== Protein content of human K562 leukemia cells (rows 1–365 of 7670) ==

K562 is a catalogue human cell line from chronic myeloid leukemia in blast crisis, carrying the BCR-ABL1 fusion and showing erythroid features. Cells were whole-cell lysed and measured as part of a study on knocking down ACSL4, an enzyme that activates long-chain, mainly polyunsaturated, fatty acids as acyl-CoA for lipid synthesis. ACSL4 knockdown and control cells are pooled here.

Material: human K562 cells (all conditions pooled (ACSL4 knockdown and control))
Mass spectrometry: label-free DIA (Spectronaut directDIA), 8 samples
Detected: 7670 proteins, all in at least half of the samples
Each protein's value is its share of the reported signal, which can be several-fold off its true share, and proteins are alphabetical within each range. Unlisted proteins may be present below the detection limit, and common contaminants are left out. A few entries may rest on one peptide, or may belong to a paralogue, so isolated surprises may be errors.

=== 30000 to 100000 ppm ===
EEF1A1, Elongation factor 1-alpha 1
H4C1, Histone H4

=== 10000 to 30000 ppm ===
ACTG1, Actin, cytoplasmic 2
H1-2, Histone H1.2
H2AC4/H2AC25, Histone H2A type 1-B/E
H3C15, Histone H3.2
HSP90AB1, Heat shock protein HSP 90-beta
HSPA1A/HSPA1B, Heat shock 70 kDa protein 1A
TUBA1B, Tubulin alpha-1B chain

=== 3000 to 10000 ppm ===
ALDOA, Fructose-bisphosphate aldolase A
ATP5F1A, ATP synthase F(1) complex subunit alpha, mitochondrial
CFL1, Cofilin-1
EIF4A1, Eukaryotic initiation factor 4A-I
ENO1, Alpha-enolase
GAPDH, Glyceraldehyde-3-phosphate dehydrogenase
H2BC12L, Histone H2B type F-S
HNRNPA2B1, Heterogeneous nuclear ribonucleoproteins A2/B1
HNRNPC, Heterogeneous nuclear ribonucleoproteins C1/C2
HSP90AA1, Heat shock protein HSP 90-alpha
HSPA8, Heat shock cognate 71 kDa protein
HSPE1, 10 kDa heat shock protein, mitochondrial
LDHA, L-lactate dehydrogenase A chain
MDH2, Malate dehydrogenase, mitochondrial
NCL, Nucleolin
NPM1, Nucleophosmin
PGK1, Phosphoglycerate kinase 1
PKLR, Pyruvate kinase PKLR
PKM, Pyruvate kinase PKM
PPIA, Peptidyl-prolyl cis-trans isomerase A
PRDX1, Peroxiredoxin-1
PRDX6, Peroxiredoxin-6
RAN, GTP-binding nuclear protein Ran
RDX, Radixin
RPS27A, Ubiquitin-ribosomal protein eS31 fusion protein
SLC25A5, ADP/ATP translocase 2
TUBB, Tubulin beta chain
TUBB4B, Tubulin beta-4B chain

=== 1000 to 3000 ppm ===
ACTA1, Actin, alpha skeletal muscle
AHCY, Adenosylhomocysteinase
ALDOC, Fructose-bisphosphate aldolase C
ANXA1, Annexin A1
APRT, Adenine phosphoribosyltransferase
ATP5F1B, ATP synthase F(1) complex subunit beta, mitochondrial
CCT2, T-complex protein 1 subunit beta
CCT3, T-complex protein 1 subunit gamma
CCT4, T-complex protein 1 subunit delta
CCT6A, T-complex protein 1 subunit zeta
CCT7, T-complex protein 1 subunit eta
CCT8, T-complex protein 1 subunit theta
CLIC1, Chloride intracellular channel protein 1
CLTC, Clathrin heavy chain 1
DDX39B, Spliceosome RNA helicase DDX39B
DDX5, Probable ATP-dependent RNA helicase DDX5
DHX9, ATP-dependent RNA helicase A
EEF1D, Elongation factor 1-delta
EEF1G, Elongation factor 1-gamma
EEF2, Elongation factor 2
EFTUD2, 116 kDa U5 small nuclear ribonucleoprotein component
EIF5A, Eukaryotic translation initiation factor 5A-1
FSCN1, Fascin
GSTO1, Glutathione S-transferase omega-1
GSTP1, Glutathione S-transferase P
GTF3C4, General transcription factor 3C polypeptide 4
H1-4, Histone H1.4
H2AZ1/H2AZ2, Histone H2A.Z
H3-7, Histone H3-7
HAS1, Hyaluronan synthase 1
HMGA1, High mobility group protein HMG-I/HMG-Y
HMGB1, High mobility group protein B1
HNRNPA1, Heterogeneous nuclear ribonucleoprotein A1
HNRNPH1, Heterogeneous nuclear ribonucleoprotein H
HNRNPK, Heterogeneous nuclear ribonucleoprotein K
HNRNPM, Heterogeneous nuclear ribonucleoprotein M
HNRNPU, Heterogeneous nuclear ribonucleoprotein U
HSP90B1, Endoplasmin
HSPA9, Stress-70 protein, mitochondrial
HSPB1, Heat shock protein beta-1
HSPD1, 60 kDa heat shock protein, mitochondrial
IER5, Immediate early response gene 5 protein
LCP1, Plastin-2
LDHB, L-lactate dehydrogenase B chain
LMNA, Prelamin-A/C
LRRC59, Leucine-rich repeat-containing protein 59
MCM3, DNA replication licensing factor MCM3
MDH1, Malate dehydrogenase, cytoplasmic
MRTO4, mRNA turnover protein 4 homolog
MSN, Moesin
NME2, Nucleoside diphosphate kinase B
PA2G4, Proliferation-associated protein 2G4
PABPC1, Polyadenylate-binding protein 1
PCBP2, Poly(rC)-binding protein 2
PDIA3, Protein disulfide-isomerase A3
PFN1, Profilin-1
PGD, 6-phosphogluconate dehydrogenase, decarboxylating
PHB1, Prohibitin 1
PHB2, Prohibitin-2
PRDX2, Peroxiredoxin-2
PTBP1, Polypyrimidine tract-binding protein 1
PTMA, Prothymosin alpha
RACK1, Small ribosomal subunit protein RACK1
RANBP1, Ran-specific GTPase-activating protein
RBMX, RNA-binding motif protein, X chromosome
RPL12, Large ribosomal subunit protein uL11
RPL13A, Large ribosomal subunit protein uL13
RPL14, Large ribosomal subunit protein eL14
RPL17, Large ribosomal subunit protein uL22
RPL18, Large ribosomal subunit protein eL18
RPL22, Large ribosomal subunit protein eL22
RPL23, Large ribosomal subunit protein uL14
RPL23A, Large ribosomal subunit protein uL23
RPL26, Large ribosomal subunit protein uL24
RPL27, Large ribosomal subunit protein eL27
RPL27A, Large ribosomal subunit protein uL15
RPL29, Large ribosomal subunit protein eL29
RPL31, Large ribosomal subunit protein eL31
RPL35, Large ribosomal subunit protein uL29
RPL4, Large ribosomal subunit protein uL4
RPL6, Large ribosomal subunit protein eL6
RPL7, Large ribosomal subunit protein uL30
RPL7A, Large ribosomal subunit protein eL8
RPLP0, Large ribosomal subunit protein uL10
RPS10, Small ribosomal subunit protein eS10
RPS13, Small ribosomal subunit protein uS15
RPS14, Small ribosomal subunit protein uS11
RPS15A, Small ribosomal subunit protein uS8
RPS16, Small ribosomal subunit protein uS9
RPS18, Small ribosomal subunit protein uS13
RPS2, Small ribosomal subunit protein uS5
RPS20, Small ribosomal subunit protein uS10
RPS23, Small ribosomal subunit protein uS12
RPS25, Small ribosomal subunit protein eS25
RPS3, Small ribosomal subunit protein uS3
RPS3A, Small ribosomal subunit protein eS1
RPS4X, Small ribosomal subunit protein eS4, X isoform
RPS6, Small ribosomal subunit protein eS6
RPS7, Small ribosomal subunit protein eS7
RPS8, Small ribosomal subunit protein eS8
RPS9, Small ribosomal subunit protein uS4
RPSA, Small ribosomal subunit protein uS2
SERBP1, SERPINE1 mRNA-binding protein 1
SET, Protein SET
SHMT2, Serine hydroxymethyltransferase, mitochondrial
SLC25A3, Solute carrier family 25 member 3
SNRPD2, Small nuclear ribonucleoprotein Sm D2
SYNCRIP, Heterogeneous nuclear ribonucleoprotein Q
TALDO1, Transaldolase
TCP1, T-complex protein 1 subunit alpha
TPI1, Triosephosphate isomerase
TUBB2A, Tubulin beta-2A chain
TUFM, Elongation factor Tu, mitochondrial
VDAC1, Non-selective voltage-gated ion channel VDAC1
VDAC2, Non-selective voltage-gated ion channel VDAC2
VIM, Vimentin
XRCC5, X-ray repair cross-complementing protein 5
YBX1, Y-box-binding protein 1
YWHAB, 14-3-3 protein beta/alpha
YWHAE, 14-3-3 protein epsilon
YWHAG, 14-3-3 protein gamma
YWHAZ, 14-3-3 protein zeta/delta

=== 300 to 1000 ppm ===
ABCF1, ATP-binding cassette sub-family F member 1
ACADM, Medium-chain specific acyl-CoA dehydrogenase, mitochondrial
ACTB, Actin, cytoplasmic 1
AHSA1, Activator of 90 kDa heat shock protein ATPase homolog 1
AIFM1, Apoptosis-inducing factor 1, mitochondrial
AK2, Adenylate kinase 2, mitochondrial
ALYREF, THO complex subunit 4
ANP32A, Acidic leucine-rich nuclear phosphoprotein 32 family member A
ANP32B, Acidic leucine-rich nuclear phosphoprotein 32 family member B
ANXA5, Annexin A5
ARF3, ADP-ribosylation factor 3
ARHGDIA, Rho GDP-dissociation inhibitor 1
ARHGDIB, Rho GDP-dissociation inhibitor 2
ARID1A, AT-rich interactive domain-containing protein 1A
ARPC4, Actin-related protein 2/3 complex subunit 4
ATAD3A, ATPase family AAA domain-containing protein 3A
ATIC, Bifunctional purine biosynthesis protein ATIC
ATP5F1C, ATP synthase F(1) complex subunit gamma, mitochondrial
ATP5MG, ATP synthase F(0) complex subunit g, mitochondrial
ATP5PO, ATP synthase peripheral stalk subunit OSCP, mitochondrial
BLVRB, Flavin reductase (NADPH)
CACYBP, Calcyclin-binding protein
CANX, Calnexin
CAP1, Adenylyl cyclase-associated protein 1
CAPZA1, F-actin-capping protein subunit alpha-1
CAPZB, F-actin-capping protein subunit beta
CCT5, T-complex protein 1 subunit epsilon
CCT6B, T-complex protein 1 subunit zeta-2
CDC37, Hsp90 co-chaperone Cdc37
CDK1, Cyclin-dependent kinase 1
CDNF, Cerebral dopamine neurotrophic factor
CKB, Creatine kinase B-type
CNDP2, Cytosolic non-specific dipeptidase
CS, Citrate synthase, mitochondrial
CYCS, Cytochrome c
DARS1, Aspartate--tRNA ligase, cytoplasmic
DDOST, Dolichyl-diphosphooligosaccharide--protein glycosyltransferase 48 kDa subunit
DDX17, Probable ATP-dependent RNA helicase DDX17
DDX21, Nucleolar RNA helicase 2
DDX3X, ATP-dependent RNA helicase DDX3X
DLD, Dihydrolipoyl dehydrogenase, mitochondrial
DSG2, Desmoglein-2
DUT, Deoxyuridine 5'-triphosphate nucleotidohydrolase, mitochondrial
EIF2S1, Eukaryotic translation initiation factor 2 subunit 1
EIF2S2, Eukaryotic translation initiation factor 2 subunit 2
EIF3B, Eukaryotic translation initiation factor 3 subunit B
EIF3C, Eukaryotic translation initiation factor 3 subunit C
EIF4B, Eukaryotic translation initiation factor 4B
EIF6, Eukaryotic translation initiation factor 6
ELAVL1, ELAV-like protein 1
ENSEMBL:ENSBTAP00000025008, taurus) hypothetical protein
EPRS1, Bifunctional glutamate/proline--tRNA ligase
ETF1, Eukaryotic peptide chain release factor subunit 1
ETFB, Electron transfer flavoprotein subunit beta
FARSA, Phenylalanine--tRNA ligase alpha subunit
FAU, Ubiquitin-like FUBI-ribosomal protein eS30 fusion protein
FEN1, Flap endonuclease 1
FH, Fumarate hydratase, mitochondrial
FLNA, Filamin-A
FUS, RNA-binding protein FUS
G6PD, Glucose-6-phosphate 1-dehydrogenase
GARS1, Glycine--tRNA ligase
GART, Trifunctional purine biosynthetic protein adenosine-3
GDI2, Rab GDP dissociation inhibitor beta
GMPS, GMP synthase [glutamine-hydrolyzing]
GOT2, Aspartate aminotransferase, mitochondrial
GPI, Glucose-6-phosphate isomerase
GSR, Glutathione reductase, mitochondrial
H1-5, Histone H1.5
H2BC20P/H2BC19P, Putative histone H2B type 2-C
HADHA, Trifunctional enzyme subunit alpha, mitochondrial
HADHB, Trifunctional enzyme subunit beta, mitochondrial
HDGF, Hepatoma-derived growth factor
HMGB2, High mobility group protein B2
HNRNPA3, Heterogeneous nuclear ribonucleoprotein A3
HNRNPD, Heterogeneous nuclear ribonucleoprotein D0
HNRNPDL, Heterogeneous nuclear ribonucleoprotein D-like
HNRNPL, Heterogeneous nuclear ribonucleoprotein L
HSPA2, Heat shock-related 70 kDa protein 2
HSPA4, Heat shock 70 kDa protein 4
HSPA5, Endoplasmic reticulum chaperone BiP
IARS1, Isoleucine--tRNA ligase, cytoplasmic
IGF2BP1, Insulin-like growth factor 2 mRNA-binding protein 1
ILF2, Interleukin enhancer-binding factor 2
ILF3, Interleukin enhancer-binding factor 3
IMPDH2, Inosine-5'-monophosphate dehydrogenase 2
KHDRBS1, KH domain-containing, RNA-binding, signal transduction-associated protein 1
KHSRP, Far upstream element-binding protein 2
KPNB1, Importin subunit beta-1
KRT18, Keratin, type I cytoskeletal 18
LAMP2, Lysosome-associated membrane glycoprotein 2
LMNB1, Lamin-B1
LRPPRC, Leucine-rich PPR motif-containing protein, mitochondrial
MACROH2A1, Core histone macro-H2A.1
MAT2A, S-adenosylmethionine synthase isoform type-2
MATR3, Matrin-3
MCM2, DNA replication licensing factor MCM2
MCM4, DNA replication licensing factor MCM4
MCM5, DNA replication licensing factor MCM5
MCM6, DNA replication licensing factor MCM6
MCM7, DNA replication licensing factor MCM7
MCTS1, Malignant T-cell-amplified sequence 1
MTHFD1, C-1-tetrahydrofolate synthase, cytoplasmic
MYH10, Myosin-10
MYH9, Myosin-9
NACA, Nascent polypeptide-associated complex subunit alpha, muscle-specific form
NAP1L1, Nucleosome assembly protein 1-like 1
NARS1, Asparagine--tRNA ligase, cytoplasmic
NME1, Nucleoside diphosphate kinase A
NONO, Non-POU domain-containing octamer-binding protein
NUDC, Nuclear migration protein nudC
NUP214, Nuclear pore complex protein Nup214
OAT, Ornithine aminotransferase, mitochondrial
OLA1, Obg-like ATPase 1
PAICS, Bifunctional phosphoribosylaminoimidazole carboxylase/phosphoribosylaminoimidazole succinocarboxamide synthetase
PARK7, Parkinson disease protein 7
PARP1, Poly [ADP-ribose] polymerase 1
PCBP1, Poly(rC)-binding protein 1
PDIA6, Protein disulfide-isomerase A6
PEBP1, Phosphatidylethanolamine-binding protein 1
PHGDH, D-3-phosphoglycerate dehydrogenase
PPA1, Inorganic pyrophosphatase
PPIB, Peptidyl-prolyl cis-trans isomerase B
PPP1CA, Serine/threonine-protein phosphatase PP1-alpha catalytic subunit
PRKDC, DNA-dependent protein kinase catalytic subunit
PSMA1, Proteasome subunit alpha type-1
PSMA4, Proteasome subunit alpha type-4
PSMA7, Proteasome subunit alpha type-7
PSMA8, Proteasome subunit alpha-type 8
PSMB6, Proteasome subunit beta type-6
PSMC1, 26S proteasome regulatory subunit 4
PSMC2, 26S proteasome regulatory subunit 7
PSMC4, 26S proteasome regulatory subunit 6B
PSMD11, 26S proteasome non-ATPase regulatory subunit 11
PSMD5, 26S proteasome non-ATPase regulatory subunit 5
PTGES3, Prostaglandin E synthase 3
RAB11A, Ras-related protein Rab-11A
RAB7A, Ras-related protein Rab-7a
RAP1B, Ras-related protein Rap-1b
RBBP4, Histone-binding protein RBBP4
RBM8A, RNA-binding protein 8A
RCC2, Protein RCC2
RPL10, Large ribosomal subunit protein uL16
RPL10A, Large ribosomal subunit protein uL1
RPL11, Large ribosomal subunit protein uL5
RPL15, Large ribosomal subunit protein eL15
RPL19, Large ribosomal subunit protein eL19
RPL24, Large ribosomal subunit protein eL24
RPL3, Large ribosomal subunit protein uL3
RPL34, Large ribosomal subunit protein eL34
RPL36, Large ribosomal subunit protein eL36
RPL38, Large ribosomal subunit protein eL38
RPL5, Large ribosomal subunit protein uL18
RPL8, Large ribosomal subunit protein uL2
RPL9, Large ribosomal subunit protein uL6
RPN1, Dolichyl-diphosphooligosaccharide--protein glycosyltransferase subunit 1
RPS11, Small ribosomal subunit protein uS17
RPS17, Small ribosomal subunit protein eS17
RPS19, Small ribosomal subunit protein eS19
RPS21, Small ribosomal subunit protein eS21
RPS24, Small ribosomal subunit protein eS24
RPS26, Small ribosomal subunit protein eS26
RPS28, Small ribosomal subunit protein eS28
RPS5, Small ribosomal subunit protein uS7
RUVBL1, RuvB-like 1
RUVBL2, RuvB-like 2
SARNP, SAP domain-containing ribonucleoprotein
SERPINH1, Serpin H1
SF3B1, Splicing factor 3B subunit 1
SF3B2, Splicing factor 3B subunit 2
SFPQ, Splicing factor, proline- and glutamine-rich
SLC25A6, ADP/ATP translocase 3
SND1, Staphylococcal nuclease domain-containing protein 1
SNRNP70, U1 small nuclear ribonucleoprotein 70 kDa
SNRPD1, Small nuclear ribonucleoprotein Sm D1
SNRPD3, Small nuclear ribonucleoprotein Sm D3
SPTBN1, Spectrin beta chain, non-erythrocytic 1
SRM, Spermidine synthase
SRSF1, Serine/arginine-rich splicing factor 1
SRSF3, Serine/arginine-rich splicing factor 3
SRSF6, Serine/arginine-rich splicing factor 6
SRSF7, Serine/arginine-rich splicing factor 7
SSB, Lupus La protein
SSBP1, Single-stranded DNA-binding protein, mitochondrial
ST13, Hsc70-interacting protein
STIP1, Stress-induced-phosphoprotein 1
TAF15, TATA-binding protein-associated factor 2N
TARS1, Threonine--tRNA ligase 1, cytoplasmic
TFRC, Transferrin receptor protein 1
TKT, Transketolase
TMPO, Lamina-associated polypeptide 2, isoform alpha
TOP2A, DNA topoisomerase 2-alpha
TRAP1, Heat shock protein 75 kDa, mitochondrial
TRIM28, Transcription intermediary factor 1-beta
TUBA8, Tubulin alpha-8 chain
U2AF1, Splicing factor U2AF 35 kDa subunit
U2AF2, Splicing factor U2AF 65 kDa subunit
U2SURP, U2 snRNP-associated SURP motif-containing protein
UBE2L3, Ubiquitin-conjugating enzyme E2 L3
UBE2N, Ubiquitin-conjugating enzyme E2 N
UBE2V1, Ubiquitin-conjugating enzyme E2 variant 1
UROD, Uroporphyrinogen decarboxylase
VCP, Transitional endoplasmic reticulum ATPase
XRCC6, X-ray repair cross-complementing protein 6
YARS1, Tyrosine--tRNA ligase, cytoplasmic
YES1, Tyrosine-protein kinase Yes

Histones, elongation factor 1-alpha, heat shock proteins and glycolytic enzymes dominate the top of the list. The red-cell pyruvate kinase PKLR ranks among the most abundant proteins, in keeping with the erythroid character of K562.